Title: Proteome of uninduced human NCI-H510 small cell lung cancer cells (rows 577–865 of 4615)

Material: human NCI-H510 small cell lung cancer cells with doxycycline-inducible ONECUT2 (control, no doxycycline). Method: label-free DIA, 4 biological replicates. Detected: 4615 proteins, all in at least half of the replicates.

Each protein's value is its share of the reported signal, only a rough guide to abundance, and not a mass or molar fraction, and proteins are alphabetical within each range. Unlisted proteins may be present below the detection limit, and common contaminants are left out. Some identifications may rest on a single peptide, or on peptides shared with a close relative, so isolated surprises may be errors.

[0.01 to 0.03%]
gene	protein
ACAD9	Complex I assembly factor ACAD9, mitochondrial
ADH5	Alcohol dehydrogenase class-3
ADNP	Activity-dependent neuroprotector homeobox protein
ADSS2	Adenylosuccinate synthetase isozyme 2
AHSA1	Activator of 90 kDa heat shock protein ATPase homolog 1
AKR1E2	1,5-anhydro-D-fructose reductase
AKR7A2	Aflatoxin B1 aldehyde reductase member 2
ALDOC	Fructose-bisphosphate aldolase C
APOE	Apolipoprotein E
ARHGEF2	Rho guanine nucleotide exchange factor 2
ATP1B1	Sodium/potassium-transporting ATPase subunit beta-1
ATP5F1D	ATP synthase F(1) complex subunit delta, mitochondrial
ATP5PF	ATP synthase peripheral stalk subunit F6, mitochondrial
BCAS2	Pre-mRNA-splicing factor SPF27
BOLA2	BolA-like protein 2
BRIX1	Ribosome biogenesis protein BRX1 homolog
BZW1	eIF5-mimic protein 2
C1QBP	Complement component 1 Q subcomponent-binding protein, mitochondrial
CBX1	Chromobox protein homolog 1
CBX5	Chromobox protein homolog 5
CCDC124	Coiled-coil domain-containing protein 124
CCT2	T-complex protein 1 subunit beta
CD9	CD9 antigen
CDC73	Parafibromin
CDCA8	Borealin
CEBPZ	CCAAT/enhancer-binding protein zeta
CELF1	CUGBP Elav-like family member 1
CHMP4B	Charged multivesicular body protein 4b
CHTOP	Chromatin target of PRMT1 protein
CLIC4	Chloride intracellular channel protein 4
CLPP	ATP-dependent Clp protease proteolytic subunit, mitochondrial
CLPX	ATP-dependent clpX-like chaperone, mitochondrial
CMBL	Carboxymethylenebutenolidase homolog
CNPY3	Protein canopy homolog 3
COASY	Bifunctional coenzyme A synthase
COMT	Catechol O-methyltransferase
COPG1	Coatomer subunit gamma-1
COX6C	Cytochrome c oxidase subunit 6C
COX7A2	Cytochrome c oxidase subunit 7A2, mitochondrial
CPNE1	Copine-1
CPSF2	Cleavage and polyadenylation specificity factor subunit 2
CPSF3	Cleavage and polyadenylation specificity factor subunit 3
CPT2	Carnitine O-palmitoyltransferase 2, mitochondrial
CRNKL1	Crooked neck-like protein 1
CSTF2	Cleavage stimulation factor subunit 2
CYC1	Cytochrome c1, heme protein, mitochondrial
CYCS	Cytochrome c
DARS1	Aspartate--tRNA ligase, cytoplasmic
DAZAP1	DAZ-associated protein 1
DCTPP1	dCTP pyrophosphatase 1
DDX10	Probable ATP-dependent RNA helicase DDX10
DDX41	Probable ATP-dependent RNA helicase DDX41
DEK	Protein DEK
DENR	Density-regulated protein
DHCR7	7-dehydrocholesterol reductase
DHRS7	Dehydrogenase/reductase SDR family member 7
DNAJB11	DnaJ homolog subfamily B member 11
DNAJC8	DnaJ homolog subfamily C member 8
DNTTIP2	Deoxynucleotidyltransferase terminal-interacting protein 2
DPY30	Protein dpy-30 homolog
DRG1	Developmentally-regulated GTP-binding protein 1
EEF1D	Elongation factor 1-delta
EIF3G	Eukaryotic translation initiation factor 3 subunit G
EIF4E	Eukaryotic translation initiation factor 4E
EIF5	Eukaryotic translation initiation factor 5
EIF5B	Eukaryotic translation initiation factor 5B
EIF6	Eukaryotic translation initiation factor 6
EMC1	ER membrane protein complex subunit 1
EMG1	Ribosomal RNA small subunit methyltransferase NEP1
ENY2	Transcription and mRNA export factor ENY2
EPHX1	Epoxide hydrolase 1
ERO1A	ERO1-like protein alpha
EXOSC4	Exosome complex component RRP41
EXOSC6	Exosome complex component MTR3
FAHD1	Oxaloacetate tautomerase FAHD1, mitochondrial
FAM136A	Protein FAM136A
FAM3C	Protein FAM3C
FAM98B	Protein FAM98B
FEN1	Flap endonuclease 1
FER1L5	Fer-1-like protein 5
FH	Fumarate hydratase, mitochondrial
FKBP2	Peptidyl-prolyl cis-trans isomerase FKBP2
FLOT2	Flotillin-2
G3BP2	Ras GTPase-activating protein-binding protein 2
GAR1	H/ACA ribonucleoprotein complex subunit 1
GCLC	Glutamate--cysteine ligase catalytic subunit
GGH	Gamma-glutamyl hydrolase
GLRX5	Glutaredoxin-related protein 5, mitochondrial
GLUL	Glutamine synthetase
GNAI3	Guanine nucleotide-binding protein G(i) subunit alpha-3
GRSF1	G-rich sequence factor 1
GSTP1	Glutathione S-transferase P
GTF2B	Transcription initiation factor IIB
GTF3C4	General transcription factor 3C polypeptide 4
HAS1	Hyaluronan synthase 1
HDGF	Hepatoma-derived growth factor
HDLBP	Vigilin
HINT2	Adenosine 5'-monophosphoramidase HINT2
HMGN4	High mobility group nucleosome-binding domain-containing protein 4
HNRNPU	Heterogeneous nuclear ribonucleoprotein U
HPRT1	Hypoxanthine-guanine phosphoribosyltransferase
HSD17B4	Peroxisomal multifunctional enzyme type 2
HSPH1	Heat shock protein 105 kDa
IDH3A	Isocitrate dehydrogenase [NAD] subunit alpha, mitochondrial
IGF2BP1	Insulin-like growth factor 2 mRNA-binding protein 1
IGF2R	Cation-independent mannose-6-phosphate receptor
IK	Protein Red
IPO4	Importin-4
IPO7	Importin-7
IPO9	Importin-9
IRGQ	Immunity-related GTPase family Q protein
ISYNA1	Inositol-3-phosphate synthase 1
KIFC1	Kinesin-like protein KIFC1
KRT19	Keratin, type I cytoskeletal 19
LAMP2	Lysosome-associated membrane glycoprotein 2
LBR	Delta(14)-sterol reductase LBR
LEMD2	LEM domain-containing protein 2
LETM1	Mitochondrial proton/calcium exchanger protein
LMAN2	Vesicular integral-membrane protein VIP36
LPCAT1	Lysophosphatidylcholine acyltransferase 1
LRRC40	Leucine-rich repeat-containing protein 40
LSM3	U6 snRNA-associated Sm-like protein LSm3
LSM6	U6 snRNA-associated Sm-like protein LSm6
LSM8	U6 snRNA-associated Sm-like protein LSm8
LYPLA2	Acyl-protein thioesterase 2
MANF	Mesencephalic astrocyte-derived neurotrophic factor
MAP2K2	Dual specificity mitogen-activated protein kinase kinase 2
MARS1	Methionine--tRNA ligase, cytoplasmic
MGST3	Glutathione S-transferase 3, mitochondrial
MMUT	Methylmalonyl-CoA mutase, mitochondrial
MRPL17	Large ribosomal subunit protein bL17m
MRPL37	Large ribosomal subunit protein mL37
MRPL45	Large ribosomal subunit protein mL45
MT-CO2	Cytochrome c oxidase subunit 2
MTDH	Protein LYRIC
MYL12B/MYL12A	Myosin regulatory light chain 12B
NACA	Nascent polypeptide-associated complex subunit alpha, muscle-specific form
NAMPT	Nicotinamide phosphoribosyltransferase
NANS	N-acetylneuraminate-9-phosphate synthase
NAP1L1	Nucleosome assembly protein 1-like 1
NAP1L4	Nucleosome assembly protein 1-like 4
NAPA	Alpha-soluble NSF attachment protein
NARS2	Asparaginyl-tRNA synthetase
NBN	Nibrin
NCAPD2	Condensin complex subunit 1
NCBP1	Nuclear cap-binding protein subunit 1
NDUFA9	NADH dehydrogenase [ubiquinone] 1 alpha subcomplex subunit 9, mitochondrial
NDUFB9	NADH dehydrogenase [ubiquinone] 1 beta subcomplex subunit 9
NDUFS3	NADH dehydrogenase [ubiquinone] iron-sulfur protein 3, mitochondrial
NEDD8	Ubiquitin-like protein NEDD8
NHERF1	Na(+)/H(+) exchange regulatory cofactor NHE-RF1
NHP2	H/ACA ribonucleoprotein complex subunit 2
NIPSNAP2	Protein NipSnap homolog 2
NKX2-1	Homeobox protein Nkx-2.1
NLN	Neurolysin, mitochondrial
NQO1	NAD(P)H dehydrogenase [quinone] 1
NUCB1	Nucleobindin-1
NUDCD1	NudC domain-containing protein 1
NUDT19	Acyl-coenzyme A diphosphatase NUDT19
NUDT5	ADP-sugar pyrophosphatase
NUP133	Nuclear pore complex protein Nup133
NUP205	Nuclear pore complex protein Nup205
NUP214	Nuclear pore complex protein Nup214
NUP88	Nuclear pore complex protein Nup88
NUTF2	Nuclear transport factor 2
OGDH	2-oxoglutarate dehydrogenase complex component E1
OSBPL8	Oxysterol-binding protein-related protein 8
OXCT1	Succinyl-CoA:3-ketoacid coenzyme A transferase 1, mitochondrial
PA2G4	Proliferation-associated protein 2G4
PABPN1	Polyadenylate-binding protein 2
PAFAH1B1	Platelet-activating factor acetylhydrolase IB subunit beta
PANK4	4'-phosphopantetheine phosphatase
PDLIM1	PDZ and LIM domain protein 1
PDS5A	Sister chromatid cohesion protein PDS5 homolog A
PFDN2	Prefoldin subunit 2
PFDN6	Prefoldin subunit 6
PGRMC2	Membrane-associated progesterone receptor component 2
PMPCA	Mitochondrial-processing peptidase subunit alpha
PMVK	Phosphomevalonate kinase
PNP	Purine nucleoside phosphorylase
POLD1	DNA polymerase delta catalytic subunit
POLR1C	DNA-directed RNA polymerases I and III subunit RPAC1
POLR2E	DNA-directed RNA polymerases I, II, and III subunit RPABC1
POLR3A	DNA-directed RNA polymerase III subunit RPC1
PPIF	Peptidyl-prolyl cis-trans isomerase F, mitochondrial
PRKAR2A	cAMP-dependent protein kinase type II-alpha regulatory subunit
PRKDC	DNA-dependent protein kinase catalytic subunit
PRPF40A	Pre-mRNA-processing factor 40 homolog A
PRXL2A	Peroxiredoxin-like 2A
PSMA6	Proteasome subunit alpha type-6
PSMD8	26S proteasome non-ATPase regulatory subunit 8
PTPRF	Receptor-type tyrosine-protein phosphatase F
QNG1	Queuosine 5'-phosphate N-glycosylase/hydrolase
RAB10	Ras-related protein Rab-10
RAB5C	Ras-related protein Rab-5C
RACGAP1	Rac GTPase-activating protein 1
RAD21	Double-strand-break repair protein rad21 homolog
RANBP3	Ran-binding protein 3
RBM12	RNA-binding protein 12
RBM12B	RNA-binding protein 12B
RBM3	RNA-binding protein 3
RCN2	Reticulocalbin-2
RIDA	2-iminobutanoate/2-iminopropanoate deaminase
RNPEP	Aminopeptidase B
RPL11	Large ribosomal subunit protein uL5
RPL13	Large ribosomal subunit protein eL13
RPL17	Large ribosomal subunit protein uL22
RPL19	Large ribosomal subunit protein eL19
RPL24	Large ribosomal subunit protein eL24
RPL29	Large ribosomal subunit protein eL29
RPL34	Large ribosomal subunit protein eL34
RPL37	Large ribosomal subunit protein eL37
RPL39/RPL39P5	Large ribosomal subunit protein eL39
RPRD1B	Regulation of nuclear pre-mRNA domain-containing protein 1B
RPS27A	Ubiquitin-ribosomal protein eS31 fusion protein
RRP12	RRP12-like protein
RRP1B	Ribosomal RNA processing protein 1 homolog B
RSL1D1	Ribosomal L1 domain-containing protein 1
RUVBL1	RuvB-like 1
RUVBL2	RuvB-like 2
S100A11	Protein S100-A11
SAFB2	Scaffold attachment factor B2
SAMM50	Sorting and assembly machinery component 50 homolog
SART1	U4/U6.U5 tri-snRNP-associated protein 1
SBDS	Ribosome maturation protein SBDS
SCCPDH	Saccharopine dehydrogenase-like oxidoreductase
SEC23B	Protein transport protein Sec23B
SEC24C	Protein transport protein Sec24C
SEPTIN9	Septin-9
SERPINB6	Serpin B6
SETD1A	Histone-lysine N-methyltransferase SETD1A
SF3A2	Splicing factor 3A subunit 2
SFN	14-3-3 protein sigma
SGTA	Small glutamine-rich tetratricopeptide repeat-containing protein alpha
SH3BGRL3	SH3 domain-binding glutamic acid-rich-like protein 3
SIN3A	Paired amphipathic helix protein Sin3a
SLC1A5	Neutral amino acid transporter B(0)
SLC3A2	Amino acid transporter heavy chain SLC3A2
SMU1	WD40 repeat-containing protein SMU1
SNRPA	U1 small nuclear ribonucleoprotein A
SNRPB2	U2 small nuclear ribonucleoprotein B''
SNRPD1	Small nuclear ribonucleoprotein Sm D1
SNW1	SNW domain-containing protein 1
SPCS2	Signal peptidase complex subunit 2
SPCS3	Signal peptidase complex subunit 3
SPR	Sepiapterin reductase
SPRYD4	SPRY domain-containing protein 4
SPTLC1	Serine palmitoyltransferase 1
SRPRB	Signal recognition particle receptor subunit beta
SRSF1	Serine/arginine-rich splicing factor 1
SRSF10	Serine/arginine-rich splicing factor 10
SSR4	Translocon-associated protein subunit delta
SUCLA2	Succinate--CoA ligase [ADP-forming] subunit beta, mitochondrial
SUGT1	Protein SGT1 homolog
SUPT5H	Transcription elongation factor SPT5
SUPT6H	Transcription elongation factor SPT6
SYNE2	Nesprin-2
SYNJ2BP	Synaptojanin-2-binding protein
TBCA	Tubulin-specific chaperone A
THUMPD1	THUMP domain-containing protein 1
TIMM13	Mitochondrial import inner membrane translocase subunit Tim13
TMEM109	Voltage-gated monoatomic cation channel TMEM109
TMEM11	Transmembrane protein 11, mitochondrial
TMEM33	Transmembrane protein 33
TMT1A	Thiol S-methyltransferase TMT1A
TOMM22	Mitochondrial import receptor subunit TOM22 homolog
TRAPPC3	Trafficking protein particle complex subunit 3
TSN	Translin
TUBA1C	Tubulin alpha-1C chain
TXNDC12	Thioredoxin domain-containing protein 12
UBE2I	SUMO-conjugating enzyme UBC9
UBE2V2	Ubiquitin-conjugating enzyme E2 variant 2
USP10	Ubiquitin carboxyl-terminal hydrolase 10
UTP18	U3 small nucleolar RNA-associated protein 18 homolog
VAPA	Vesicle-associated membrane protein-associated protein A
VCL	Vinculin
VPS33A	Vacuolar protein sorting-associated protein 33A
WBP11	WW domain-binding protein 11
WDR12	Ribosome biogenesis protein WDR12
WDR18	WD repeat-containing protein 18
WDR36	WD repeat-containing protein 36
WDR43	WD repeat-containing protein 43
WDR5	WD repeat-containing protein 5
WDR82	WD repeat-containing protein 82
XPO7	Exportin-7
XPOT	Exportin-T
XRCC1	DNA repair protein XRCC1
XRCC6	X-ray repair cross-complementing protein 6
ZFR	Zinc finger RNA-binding protein